SNX2 (Sorting nexin 2) in Chlorocebus sabaeus

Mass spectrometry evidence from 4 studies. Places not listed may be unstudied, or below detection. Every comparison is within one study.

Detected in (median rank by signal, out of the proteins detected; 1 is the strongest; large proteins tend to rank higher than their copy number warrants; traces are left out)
• Vero E6 cells | no. 730 of 5100 (2 studies, 600 to 860)
• Vero E6 cells (Chlorocebus sabaeus with Severe acute respiratory syndrome coronavirus 2) | no. 690 of 4400 (3 studies, 510 to 930)
• COS-7 cells | no. 1400 of 7900 (1 study)